Legumain (lgmn), Danio rerio

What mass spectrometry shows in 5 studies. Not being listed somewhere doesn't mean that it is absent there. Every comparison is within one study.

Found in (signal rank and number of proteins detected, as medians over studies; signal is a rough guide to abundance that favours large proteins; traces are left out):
liver [#1600 of 5200 (1 study)]
larval trunk [#2200 of 5700 (1 study)]
larva [#2400 of 6000 (1 study)]
atrium [#2400 of 5300 (1 study)]
ventricle [#2400 of 5000 (1 study)]
PAC2 cells [#3600 of 6400 (1 study)]

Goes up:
zebrafish PAC2 embryonic cell line cultured cells | day 14 (stationary phase) vs day 8 (exponential phase) | 2.3x (n=4)
zebrafish PAC2 embryonic cell line cultured cells | day 28 (late stationary phase) vs day 4 (early exponential phase) | 6.1x (n=3)
zebrafish PAC2 embryonic cell line cultured cells | day 18 (early stationary phase) vs day 7 (mid-exponential phase) | 4.8x (n=3)